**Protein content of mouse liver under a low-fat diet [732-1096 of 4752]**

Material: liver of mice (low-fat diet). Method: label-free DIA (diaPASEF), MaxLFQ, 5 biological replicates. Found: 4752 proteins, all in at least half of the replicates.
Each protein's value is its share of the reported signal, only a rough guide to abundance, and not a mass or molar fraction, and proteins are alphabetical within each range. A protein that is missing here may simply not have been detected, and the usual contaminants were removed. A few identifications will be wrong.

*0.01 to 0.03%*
Abcc2, ATP-binding cassette sub-family C member 2 [Q8VI47]
Abce1, ATP-binding cassette sub-family E member 1 [P61222]
Acad11, Acyl-CoA dehydrogenase family member 11 [Q80XL6]
Acad8, Isobutyryl-CoA dehydrogenase, mitochondrial [Q9D7B6]
Acadsb, Short/branched chain specific acyl-CoA dehydrogenase, mitochondrial [Q9DBL1]
Acat3 [A0ACM8Q290]
Acot1, Acyl-coenzyme A thioesterase 1 [O55137]
Acot4, Peroxisomal succinyl-coenzyme A thioesterase [Q8BWN8]
Acsm5, Acyl-coenzyme A synthetase ACSM5, mitochondrial [Q8BGA8]
Actr1a, Alpha-centractin [P61164]
Actr1b, Beta-centractin [Q8R5C5]
Actr2, Actin-related protein 2 [P61161]
Acy3, N-acyl-aromatic-L-amino acid amidohydrolase (carboxylate-forming) [Q91XE4]
Adh4, All-trans-retinol dehydrogenase [NAD(+)] ADH4 [Q9QYY9]
Afg3l2, Mitochondrial inner membrane m-AAA protease component AFG3L2 [Q8JZQ2]
Agmat, Guanidino acid hydrolase, mitochondrial [A2AS89]
Agpat2, 1-acyl-sn-glycerol-3-phosphate acyltransferase beta [Q8K3K7]
Ahsa1, Activator of 90 kDa heat shock protein ATPase homolog 1 [Q8BK64]
Aldoa, Fructose-bisphosphate aldolase A [P05064]
Anpep, Aminopeptidase N [P97449]
Anxa2, Annexin A2 [P07356]
Anxa4, Annexin A4 [P97429]
Ap2a2, AP-2 complex subunit alpha-2 [P17427]
Ap2m1, AP-2 complex subunit mu [P84091]
Apmap, Adipocyte plasma membrane-associated protein [Q9D7N9]
Apob, Apolipoprotein B-100 [E9Q414]
Apoo, MICOS complex subunit Mic26 [Q9DCZ4]
Aprt, Adenine phosphoribosyltransferase [P08030]
Arpc3, Actin-related protein 2/3 complex subunit 3 [Q9JM76]
As3mt, Arsenite methyltransferase [Q91WU5]
Asah1, Acid ceramidase [Q9WV54]
Asgr1, Asialoglycoprotein receptor 1 [P34927]
Atad1, Outer mitochondrial transmembrane helix translocase [Q9D5T0]
Atic, Bifunctional purine biosynthesis protein ATIC [Q9CWJ9]
Atl3, Atlastin-3 [Q91YH5]
Atp1b1, Sodium/potassium-transporting ATPase subunit beta-1 [P14094]
Atp2a2, Sarcoplasmic/endoplasmic reticulum calcium ATPase 2 [O55143]
B2m, Beta-2-microglobulin [P01887]
Bbox1, Gamma-butyrobetaine dioxygenase [Q924Y0]
Bpnt1, 3'(2'),5'-bisphosphate nucleotidase 1 [Q9Z0S1]
Bsg, Basigin [P18572]
C3, Complement C3 [P01027]
Ca1, Carbonic anhydrase 1 [P13634]
Ca14, Carbonic anhydrase 14 [Q9WVT6]
Capza2, F-actin-capping protein subunit alpha-2 [P47754]
Capzb, F-actin-capping protein subunit beta [P47757]
Cbr1, Carbonyl reductase [NADPH] 1 [P48758]
Cd38, ADP-ribosyl cyclase/cyclic ADP-ribose hydrolase 1 [P56528]
Cdc42, Cell division control protein 42 homolog [P60766]
Cenpv, Centromere protein V [Q9CXS4]
Cers2, Ceramide synthase 2 [Q924Z4]
Ces1c, Carboxylesterase 1C [P23953]
Ces2c, Acylcarnitine hydrolase [Q91WG0]
Ces2g, Carboxylic ester hydrolase [E9PV38]
Chchd3, MICOS complex subunit Mic19 [Q9CRB9]
Clpp, ATP-dependent Clp protease proteolytic subunit, mitochondrial [O88696]
Clu, Clusterin [Q06890]
Cluh, Clustered mitochondria protein homolog [A0A0R4J140]
Clybl, Citramalyl-CoA lyase, mitochondrial [Q8R4N0]
Cmah, Cytidine monophosphate-N-acetylneuraminic acid hydroxylase [Q61419]
Cnpy2, Protein canopy homolog 2 [Q9QXT0]
Col6a1, Collagen alpha-1(VI) chain [Q04857]
Col6a3, Collagen alpha-3(VI) chain [E9PWQ3]
Comtd1, Catechol O-methyltransferase domain-containing protein 1 [Q8BIG7]
Copa, Coatomer subunit alpha [Q8CIE6]
Copb2, Coatomer subunit beta' [O55029]
Copg1, Coatomer subunit gamma-1 [Q9QZE5]
Cops4, COP9 signalosome complex subunit 4 [O88544]
Coq8a, Atypical kinase COQ8A, mitochondrial [Q60936]
Coq9, Ubiquinone biosynthesis protein COQ9, mitochondrial [Q8K1Z0]
Cotl1, Coactosin-like protein [Q9CQI6]
Cox6c, Cytochrome c oxidase subunit 6C [Q9CPQ1]
Cp, Ceruloplasmin [Q61147]
Cpt1a, Carnitine O-palmitoyltransferase 1, liver isoform [P97742]
Creg1, Protein CREG1 [O88668]
Cryzl2, Quinone oxidoreductase-like protein 2 [Q3UNZ8]
Cstb, Cystatin-B [Q62426]
Ctsh, Pro-cathepsin H [P49935]
Cyp2a5 [F7C6V9]
Cyp2c23, Cytochrome P450 2C44 [E9Q5K4]
Cyp2c37, Cytochrome P450 2C37 [P56654]
Cyp2c67 [A0ACM8Q762]
Cyp2j5, Cytochrome P450 2J5 [O54749]
Cyp4a12a, Cytochrome P450 4A12A [Q91WL5]
Cyp4f14, Leukotriene-B4 omega-hydroxylase 3 [Q9EP75]
Cyp51a1, Lanosterol 14-alpha demethylase [Q8K0C4]
Cyp7b1, Cytochrome P450 7B1 [Q60991]
Cyp8b1, Cytochrome P450, family 8, subfamily b, polypeptide 1 [A0A0R4J0N7]
Dad1, Dolichyl-diphosphooligosaccharide--protein glycosyltransferase subunit DAD1 [P61804]
Dazap1, DAZ-associated protein 1 [Q9JII5]
Ddah1, N(G),N(G)-dimethylarginine dimethylaminohydrolase 1 [Q9CWS0]
Ddrgk1, DDRGK domain-containing protein 1 [Q80WW9]
Ddx1, ATP-dependent RNA helicase DDX1 [Q91VR5]
Ddx39b, Spliceosome RNA helicase Ddx39b [Q9Z1N5]
Ddx5, Probable ATP-dependent RNA helicase DDX5 [Q61656]
Dhrs4, Dehydrogenase/reductase SDR family member 4 [Q99LB2]
Dnaja1, DnaJ homolog subfamily A member 1 [P63037]
Dnaja3, DnaJ homolog subfamily A member 3, mitochondrial [Q99M87]
Dnm1l, Dynamin-1-like protein [Q8K1M6]
Dnm2, Dynamin-2 [P39054]
Dnpep, Aspartyl aminopeptidase [Q9Z2W0]
Dpyd, Dihydropyrimidine dehydrogenase [NADP(+)] [Q8CHR6]
Eef1g, Elongation factor 1-gamma [Q9D8N0]
Ehd3, EH domain-containing protein 3 [Q9QXY6]
Eif2s1, Eukaryotic translation initiation factor 2 subunit 1 [Q6ZWX6]
Eif3e, Eukaryotic translation initiation factor 3 subunit E [P60229]
Eif4a2, Eukaryotic initiation factor 4A-II [P10630]
Eif4g1, Eukaryotic translation initiation factor 4 gamma 1 [Q6NZJ6]
Eif5, Eukaryotic translation initiation factor 5 [P59325]
Entpd5, Ectonucleoside triphosphate diphosphohydrolase 5 [Q9WUZ9]
Epb41l5, Band 4.1-like protein 5 [Q8BGS1]
Ephx1, Epoxide hydrolase 1 [Q9D379]
Fabp5, Fatty acid-binding protein 5 [Q05816]
Faf2, FAS-associated factor 2 [Q3TDN2]
Farsa, Phenylalanine--tRNA ligase alpha subunit [Q8C0C7]
Fau, Ubiquitin-like FUBI-ribosomal protein eS30 fusion protein [P62862]
Fech, Ferrochelatase, mitochondrial [P22315]
Fgg, Fibrinogen gamma chain [Q8VCM7]
Flad1, FAD synthase [Q8R123]
Flnc, Filamin-C [Q8VHX6]
Fn1, Fibronectin [A0A087WSN6]
Fuom, Fucose mutarotase [Q8R2K1]
G3bp1, Ras GTPase-activating protein-binding protein 1 [P97855]
Gars1, Glycine--tRNA ligase [Q9CZD3]
Gclc, Glutamate--cysteine ligase catalytic subunit [P97494]
Gclm, Glutamate--cysteine ligase regulatory subunit [O09172]
Gcn1, Stalled ribosome sensor GCN1 [E9PVA8]
Gcsh, Glycine cleavage system H protein, mitochondrial [Q91WK5]
Gfm2, Ribosome-releasing factor 2, mitochondrial [Q8R2Q4]
Gk, Glycerol kinase [Q64516]
Glod4, Glyoxalase domain-containing protein 4 [Q9CPV4]
Glrx5, Glutaredoxin-related protein 5, mitochondrial [Q80Y14]
Gm2a, Ganglioside GM2 activator [Q60648]
Gm4952, Glycine N-acyltransferase-like protein [Q5FW57]
Gna11, Guanine nucleotide-binding protein subunit alpha-11 [P21278]
Gnai2, Guanine nucleotide-binding protein G(i) subunit alpha-2 [P08752]
Gnpnat1, Glucosamine 6-phosphate N-acetyltransferase [Q9JK38]
Gpam, Glycerol-3-phosphate acyltransferase 1, mitochondrial [Q61586]
Gphn [F6W7H1]
Gsta2, Glutathione S-transferase A2 [P10648]
Gstt2, Glutathione S-transferase theta-2 [Q61133]
H1-0, Histone H1.0 [P10922]
H3-3a, Histone H3.3 [P84244]
Hdhd2, Haloacid dehalogenase-like hydrolase domain-containing protein 2 [Q3UGR5]
Hebp1, Heme-binding protein 1 [Q9R257]
Hibch, 3-hydroxyisobutyryl-CoA hydrolase, mitochondrial [Q8QZS1]
Hmgb1, High mobility group protein B1 [P63158]
Hnrnpd, Heterogeneous nuclear ribonucleoprotein D0 [Q60668]
Hnrnpf, Heterogeneous nuclear ribonucleoprotein F [Q9Z2X1]
Hnrnph2, Heterogeneous nuclear ribonucleoprotein H2 [P70333]
Hp1bp3, Heterochromatin protein 1-binding protein 3 [Q3TEA8]
Hsd17b12, Very-long-chain 3-oxoacyl-CoA reductase [O70503]
Hsd17b8, (3R)-3-hydroxyacyl-CoA dehydrogenase [P50171]
Hsd3b3, 3 beta-hydroxysteroid dehydrogenase/Delta 5-->4-isomerase type 3 [P26150]
Hsd3b7, 3 beta-hydroxysteroid dehydrogenase type 7 [Q9EQC1]
Hsdl2, Hydroxysteroid dehydrogenase-like protein 2 [Q2TPA8]
Hspa1b, Heat shock 70 kDa protein 1B [P17879]
Hspg2, Basement membrane-specific heparan sulfate proteoglycan core protein [B1B0C7]
Hykk, Hydroxylysine kinase [Q5U5V2]
Iars2, Isoleucine--tRNA ligase, mitochondrial [Q8BIJ6]
Ide [A0ACM8Q264]
Idh3a, Isocitrate dehydrogenase [NAD] subunit alpha, mitochondrial [Q9D6R2]
Idi1, Isopentenyl-diphosphate Delta-isomerase 1 [P58044]
Ido2, Indoleamine 2,3-dioxygenase 2 [Q8R0V5]
Ifi35, Interferon-induced 35 kDa protein homolog [Q9D8C4]
Iyd, Iodotyrosine deiodinase 1 [Q9DCX8]
Keg1, Glycine N-acyltransferase-like protein Keg1 [Q9DCY0]
Krt19, Keratin, type I cytoskeletal 19 [P19001]
Kyat1, Kynurenine--oxoglutarate transaminase 1 [Q8BTY1]
Kynu, Kynureninase [Q9CXF0]
Lactb, Serine beta-lactamase-like protein LACTB, mitochondrial [Q9EP89]
Lactb2, Endoribonuclease LACTB2 [Q99KR3]
Lgmn, Legumain [O89017]
Lipa, Lysosomal acid lipase/cholesteryl ester hydrolase [Q9Z0M5]
Lman1, Protein ERGIC-53 [Q9D0F3]
Lmf1, Lipase maturation factor 1 [Q3U3R4]
Lmna, Prelamin-A/C [P48678]
Lmnb1, Lamin-B1 [P14733]
Lonp1, Lon protease homolog, mitochondrial [Q8CGK3]
Lrrfip1, Leucine-rich repeat flightless-interacting protein 1 [Q3UZ39]
Lum, Lumican [P51885]
Macroh2a1, Core histone macro-H2A.1 [Q9QZQ8]
Mavs, Mitochondrial antiviral-signaling protein [Q8VCF0]
Mccc1, Methylcrotonoyl-CoA carboxylase subunit alpha, mitochondrial [Q99MR8]
Mdp1, Magnesium-dependent phosphatase 1 [Q9D967]
Mgll, Monoglyceride lipase [O35678]
Mindy1, Ubiquitin carboxyl-terminal hydrolase MINDY-1 [Q76LS9]
Mmut, Methylmalonyl-CoA mutase, mitochondrial [P16332]
Mpst, 3-mercaptopyruvate sulfurtransferase [Q99J99]
Mrpl51, Large ribosomal subunit protein mL51 [Q9CPY1]
Msn, Moesin [P26041]
mt-Nd2, NADH-ubiquinone oxidoreductase chain 2 [P03893]
Mtap, S-methyl-5'-thioadenosine phosphorylase [Q9CQ65]
Mtch2, Mitochondrial carrier homolog 2 [A2AFW6]
Mtdh, Protein LYRIC [Q80WJ7]
Mtnd1, NADH-ubiquinone oxidoreductase chain 1 [P03888]
Mvp, Major vault protein [E9Q3X0]
Myl12a [F6XDL8]
Myo1b, Unconventional myosin-Ib [P46735]
Naga, Alpha-N-acetylgalactosaminidase [Q9QWR8]
Nampt, Nicotinamide phosphoribosyltransferase [Q99KQ4]
Nap1l1, Nucleosome assembly protein 1-like 1 [P28656]
Nap1l4, Nucleosome assembly protein 1-like 4 [Q78ZA7]
Napa, Alpha-soluble NSF attachment protein [Q9DB05]
Nat8f2, N-acetyltransferase family 8 member 2 [Q8CHQ9]
Naxe, NAD(P)H-hydrate epimerase [Q8K4Z3]
Ncl, Nucleolin [P09405]
Ncln, BOS complex subunit NCLN [Q8VCM8]
Ndufa12, NADH dehydrogenase [ubiquinone] 1 alpha subcomplex subunit 12 [Q7TMF3]
Ndufa6, NADH dehydrogenase [ubiquinone] 1 alpha subcomplex subunit 6 [Q9CQZ5]
Ndufa7, NADH dehydrogenase [ubiquinone] 1 alpha subcomplex subunit 7 [Q9Z1P6]
Ndufb4, NADH dehydrogenase [ubiquinone] 1 beta subcomplex subunit 4 [Q9CQC7]
Ndufs3, NADH dehydrogenase [ubiquinone] iron-sulfur protein 3, mitochondrial [Q9DCT2]
Ndufs6, NADH dehydrogenase [ubiquinone] iron-sulfur protein 6, mitochondrial [P52503]
Ndufs7, NADH dehydrogenase [ubiquinone] iron-sulfur protein 7, mitochondrial [Q9DC70]
Ndufv2, NADH dehydrogenase [ubiquinone] flavoprotein 2, mitochondrial [Q9D6J6]
Ninj1, Ninjurin-1 [O70131]
Nmt1, Glycylpeptide N-tetradecanoyltransferase 1 [O70310]
Nudt12, NAD-capped RNA hydrolase NUDT12 [Q9DCN1]
Ociad2, OCIA domain-containing protein 2 [Q9D8W7]
Ogt, UDP-N-acetylglucosamine--peptide N-acetylglucosaminyltransferase 110 kDa subunit [Q8CGY8]
Opa1, Dynamin-like GTPase OPA1, mitochondrial [P58281]
Pabpc1, Polyadenylate-binding protein 1 [P29341]
Pcyox1, Prenylcysteine oxidase 1 [Q9CQF9]
Pcyt1a, Choline-phosphate cytidylyltransferase A [P49586]
Pcyt2, Ethanolamine-phosphate cytidylyltransferase [Q922E4]
Pdcd6ip, Programmed cell death 6-interacting protein [Q9WU78]
Pdia5, Protein disulfide-isomerase A5 [Q921X9]
Pdxdc1, Pyridoxal-dependent decarboxylase domain-containing protein 1 [Q99K01]
Pgm5, Phosphoglucomutase-like protein 5 [Q8BZF8]
Pgp, Glycerol-3-phosphate phosphatase [Q8CHP8]
Phyh, Phytanoyl-CoA dioxygenase, peroxisomal [O35386]
Picalm, Phosphatidylinositol-binding clathrin assembly protein [Q7M6Y3]
Pkm, Pyruvate kinase PKM [P52480]
Pla2g12b, Group XIIB secretory phospholipase A2-like protein [Q99P27]
Plec, Plectin [Q9QXS1]
Plin3, Perilipin-3 [Q9DBG5]
Pmm2, Phosphomannomutase 2 [Q9Z2M7]
Pon2, Serum paraoxonase/arylesterase 2 [Q62086]
Ppa2, Inorganic pyrophosphatase 2, mitochondrial [Q91VM9]
Ppid, Peptidyl-prolyl cis-trans isomerase D [Q9CR16]
Ppp1r7, Protein phosphatase 1 regulatory subunit 7 [Q3UM45]
Prkag1, 5'-AMP-activated protein kinase subunit gamma-1 [O54950]
Prkar2a, cAMP-dependent protein kinase type II-alpha regulatory subunit [A0A0A6YX73]
Prkcsh, Glucosidase 2 subunit beta [O08795]
Prps2, Ribose-phosphate pyrophosphokinase 2 [Q9CS42]
Psma1, Proteasome subunit alpha type-1 [Q9R1P4]
Psma3, Proteasome subunit alpha type-3 [O70435]
Psma4, Proteasome subunit alpha type-4 [Q9R1P0]
Psma7, Proteasome subunit alpha type-7 [Q9Z2U0]
Psmb5, Proteasome subunit beta type-5 [O55234]
Psmc2, 26S proteasome regulatory subunit 7 [P46471]
Psmc3, 26S proteasome regulatory subunit 6A [O88685]
Psmc5, 26S proteasome regulatory subunit 8 [P62196]
Psmd1, 26S proteasome non-ATPase regulatory subunit 1 [Q3TXS7]
Psmd11, 26S proteasome non-ATPase regulatory subunit 11 [Q8BG32]
Psmd12, 26S proteasome non-ATPase regulatory subunit 12 [Q9D8W5]
Psmd3, 26S proteasome non-ATPase regulatory subunit 3 [P14685]
Psmd8 [A0A140LIM6]
Ptma, Prothymosin alpha [P26350]
Pxmp4, Peroxisomal membrane protein 4 [Q9JJW0]
Pzp, Pregnancy zone protein [Q61838]
Qars1, Glutamine--tRNA ligase [Q8BML9]
Rab11b, Ras-related protein Rab-11B [P46638]
Rab14, Ras-related protein Rab-14 [Q91V41]
Rab1b, Ras-related protein Rab-1B [Q9D1G1]
Rab2a, Ras-related protein Rab-2A [P53994]
Rab5c, Ras-related protein Rab-5C [P35278]
Rac1, Ras-related C3 botulinum toxin substrate 1 [P63001]
Rad23b, UV excision repair protein RAD23 homolog B [P54728]
Ran, GTP-binding nuclear protein Ran [P62827]
Rbp4, Retinol-binding protein 4 [H7BWY6]
Rdh16f2 [F6XKU6]
Reep6, Receptor expression-enhancing protein 6 [Q9JM62]
Relch, RAB11-binding protein RELCH [Q148V7]
Rhoa, Transforming protein RhoA [Q9QUI0]
Rmdn1, Regulator of microtubule dynamics protein 1 [Q9DCV4]
Rmdn2, Regulator of microtubule dynamics protein 2 [Q8BSE0]
Rmdn3, Regulator of microtubule dynamics protein 3 [Q3UJU9]
Rpl10, Ribosomal protein 10 [I7HLV2]
Rpl18a, Large ribosomal subunit protein eL20 [P62717]
Rpl21, Large ribosomal subunit protein eL21 [O09167]
Rpl22, Large ribosomal subunit protein eL22 [P67984]
Rpl26, Large ribosomal subunit protein uL24 [P61255]
Rpl27, Large ribosomal subunit protein eL27 [P61358]
Rpl27a, Large ribosomal subunit protein uL15 [P14115]
Rpl30, Large ribosomal subunit protein eL30 [P62889]
Rpl32, Large ribosomal subunit protein eL32 [P62911]
Rpl35a, Large ribosomal subunit protein eL33 [O55142]
Rplp2-ps1, Large ribosomal subunit protein P2 [A0A5F8MPY2]
Rps20, Small ribosomal subunit protein uS10 [P60867]
Rps21, Small ribosomal subunit protein eS21 [Q9CQR2]
Rps23, Small ribosomal subunit protein uS12 [P62267]
Rps27l, Small ribosomal subunit protein eS27-like [Q6ZWY3]
Rps6, Small ribosomal subunit protein eS6 [P62754]
Rtn4ip1, NAD(P)H oxidoreductase RTN4IP1, mitochondrial [Q924D0]
RTRAF, RNA transcription, translation and transport factor protein [Q9CQE8]
S100a13, Protein S100-A13 [P97352]
Sacm1l, Phosphatidylinositol-3-phosphatase SAC1 [Q9EP69]
Samhd1, Deoxynucleoside triphosphate triphosphohydrolase SAMHD1 [Q60710]
Sar1a [A0A1W2P6W3]
Sar1b, Small COPII coat GTPase SAR1B [Q9CQC9]
Scrn2, Secernin-2 [Q8VCA8]
Sec24a, Protein transport protein Sec24A [Q3U2P1]
Selenbp2, Methanethiol oxidase [A0A0R4J135]
Selenoo, Protein adenylyltransferase SelO, mitochondrial [Q9DBC0]
Sephs2, Selenide, water dikinase 2 [P97364]
Serpina1c, Serine (or cysteine) peptidase inhibitor, clade A, member 1C [A0A0R4J0X5]
Serpina1e, Alpha-1-antitrypsin 1-5 [Q00898]
Sfxn2, Sideroflexin-2 [Q925N2]
Sh3bgrl, Adapter Sh3bgrl [Q9JJU8]
Skp1, S-phase kinase-associated protein 1 [Q9WTX5]
Slc25a42, Mitochondrial coenzyme A transporter SLC25A42 [Q8R0Y8]
Slc25a45, Solute carrier family 25 member 45 [Q8CFJ7]
Slc35a3, Solute carrier family 35 (UDP-N-acetylglucosamine (UDP-GlcNAc) transporter), member 3 [E9Q3V2]
Snrpd3, Small nuclear ribonucleoprotein Sm D3 [P62320]
Snrpe, Small nuclear ribonucleoprotein E [P62305]
Sptbn1, Spectrin beta chain, non-erythrocytic 1 [Q62261]
Sqor, Sulfide:quinone oxidoreductase, mitochondrial [Q9R112]
Srp54, Signal recognition particle subunit SRP54 [P14576]
Srsf7, Serine/arginine-rich splicing factor 7 [Q8BL97]
Stat3, Signal transducer and activator of transcription 3 [P42227]
Stip1, Stress-induced-phosphoprotein 1 [Q60864]
Sucla2, Succinate--CoA ligase [ADP-forming] subunit beta, mitochondrial [Q9Z2I9]
Sugct, Succinyl-CoA:glutarate CoA-transferase [Q7TNE1]
Sult1d1, Sulfotransferase 1 family member D1 [Q3UZZ6]
Sumo2, Small ubiquitin-related modifier 2 [P61957]
Syncrip, Heterogeneous nuclear ribonucleoprotein Q [Q7TMK9]
Tars1, Threonine--tRNA ligase 1, cytoplasmic [Q9D0R2]
Tcp1, T-complex protein 1 subunit alpha [P11983]
Tfr2, Transferrin receptor protein 2 [Q9JKX3]
Tgm2, Protein-glutamine gamma-glutamyltransferase 2 [P21981]
Tmed10, Transmembrane emp24 domain-containing protein 10 [Q9D1D4]
Tmpo, Lamina-associated polypeptide 2, isoforms beta/delta/epsilon/gamma [Q61029]
Tmt1a [F6ZST5]
Tomm70, Mitochondrial import receptor subunit TOM70 [Q9CZW5]
Tpm1, Tropomyosin 1, alpha [E9Q448]
Tpmt, Thiopurine S-methyltransferase [O55060]
Tpt1, Translationally-controlled tumor protein [P63028]
Ttc36, Tetratricopeptide repeat protein 36 [Q8VBW8]
Ttc39c, Tetratricopeptide repeat protein 39C [Q8VE09]
Ttpa, Alpha-tocopherol transfer protein [Q8BWP5]
Txndc5, Thioredoxin domain-containing protein 5 [Q91W90]
Txnl1, Thioredoxin-like protein 1 [Q8CDN6]
Ube2n, Ubiquitin-conjugating enzyme E2 N [P61089]
Ube2v1, Ubiquitin-conjugating enzyme E2 variant 1 [Q9CZY3]
Uchl3, Ubiquitin carboxyl-terminal hydrolase isozyme L3 [Q9JKB1]
Ufc1, Ubiquitin-fold modifier-conjugating enzyme 1 [Q9CR09]
Ugdh, UDP-glucose 6-dehydrogenase [O70475]
Ugt1a5 [F6WRP6]
Umps, Uridine 5'-monophosphate synthase [P13439]
Uqcr10, Cytochrome b-c1 complex subunit 9 [Q8R1I1]
Urad, 2-oxo-4-hydroxy-4-carboxy-5-ureidoimidazoline decarboxylase [Q283N4]
Urod, Uroporphyrinogen decarboxylase [P70697]
Usp5 [F7ALF7]
Vapb, Vesicle-associated membrane protein-associated protein B [Q9QY76]
Vdac3, Non-selective voltage-gated ion channel VDAC3 [Q60931]
Vim, Vimentin [P20152]
Vps25, Vacuolar protein-sorting-associated protein 25 [Q9CQ80]
Vps35, Vacuolar protein sorting-associated protein 35 [Q9EQH3]
Vtn, Vitronectin [P29788]
Vwa8, von Willebrand factor A domain-containing protein 8 [Q8CC88]
Xylb, Xylulose kinase [Q3TNA1]
Ywhah, 14-3-3 protein eta [P68510]
Ywhaq, 14-3-3 protein theta [P68254]